Saccharomyces cerevisiae ERG20 (Farnesyl pyrophosphate synthase) [P08524]

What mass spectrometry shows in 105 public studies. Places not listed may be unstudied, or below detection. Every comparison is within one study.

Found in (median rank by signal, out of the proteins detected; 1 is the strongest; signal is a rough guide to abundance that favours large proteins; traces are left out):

- cultured cells; #230 of 2800 (95 studies, middle half 180 to 300)
- colonies; #240 of 2500 (1 study)
- meiotic cells; #400 of 2600 (1 study)
- yeast bread (Triticum aestivum with Saccharomyces cerevisiae); #530 of 1400 (1 study)

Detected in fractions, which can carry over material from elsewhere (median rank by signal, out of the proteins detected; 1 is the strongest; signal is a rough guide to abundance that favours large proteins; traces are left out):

- cultured cells, cytosol; #170 of 2600 (1 study)
- cultured cells, soluble fraction; #240 of 2200 (4 studies, 190 to 430)
- cultured cells, nucleus; #350 of 3300 (1 study)
- cultured cells, insoluble fraction; #460 of 3000 (2 studies, 310 to 600)
- cultured cells, 12,000 g pellet; #510 of 3600 (1 study)
- cultured cells, 24,000 g pellet; #500 of 3400 (1 study)
- cultured cells, polysome fraction F2 (disomes); #260 of 920 (1 study)
- cultured cells, mitochondria; #520 of 3300 (2 studies, 440 to 610)
- cultured cells, 3,000 g pellet; #580 of 3900 (1 study)
- cultured cells, 1,000 g pellet; #650 of 3900 (1 study)
- cultured cells, 6,000 g pellet; #680 of 4000 (1 study)
- cultured cells, vacuoles; #520 of 2000 (1 study)
- cultured cells, chromatin; #810 of 4300 (2 studies, 460 to 1200)

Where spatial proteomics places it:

- cytosol; yeast cells

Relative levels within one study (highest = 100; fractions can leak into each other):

- fractions of cultured cells: whole 100, carbonate-washed membranes 14, crude membranes 13, ER membranes, Rtn1 immunoisolation 11
- fractions of cultured cells: 50 kDa filter retentate 100, 100 kDa filter retentate 45, 30 kDa filter retentate 10
- fractions of cultured cells: cytosol 100, 3,000 g pellet 26, 1,000 g pellet 21, 12,000 g pellet 19, down to 78,000 g pellet 7

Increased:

- nitrogen limitation (C/N 30) vs carbon limitation [Saccharomyces cerevisiae chemostat cultures at dilution rate 0.2 per hour]: 2.3x (n=2)
- nitrogen limitation (C/N 50) vs carbon limitation [Saccharomyces cerevisiae chemostat cultures at dilution rate 0.2 per hour]: 3.6x (n=2)
- nitrogen limitation (C/N 115) vs carbon limitation [Saccharomyces cerevisiae chemostat cultures at dilution rate 0.2 per hour]: 2.9x (n=2)
- 12 °C vs 30 °C [Saccharomyces cerevisiae bioethanol strain Ethanol Red grown in anaerobic glucose-limited chemostats]: 5x (n=3)
- Hsf1 depletion with Msn2/Msn4 deletion vs wild type, at 37 °C for 60 min [Saccharomyces cerevisiae cells]: 1.6x (n=3)
- desiccated and rehydrated soluble fraction vs total lysate [clarified lysate of Saccharomyces cerevisiae BY4742 cells from log-phase culture]: 1.7x (n=3)

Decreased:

- 37 °C for 60 min vs 25 °C, wild type [Saccharomyces cerevisiae cells]: 1.7x (n=3)
- tif51A-3 eIF5A mutant vs wild-type, both at 25°C [Saccharomyces cerevisiae BY4741 cells grown in YPD]: 1.5x (n=3)

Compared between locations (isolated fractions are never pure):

- pellet vs supernatant fraction, unstressed [high-speed sedimentation fractions of cross-linked lysate of Saccharomyces cerevisiae cells expressing Myc-tagged Tpk3]: 13x lower (n=3)
- Elo3-isolated ER membranes vs whole cell lysate [Saccharomyces cerevisiae cells expressing Elo3 bait grown in SCD complete medium]: 14x lower (n=3)
- Rtn1-isolated ER membranes vs whole cell lysate [Saccharomyces cerevisiae cells expressing Rtn1 bait grown in SCD complete medium]: 9x lower (n=3)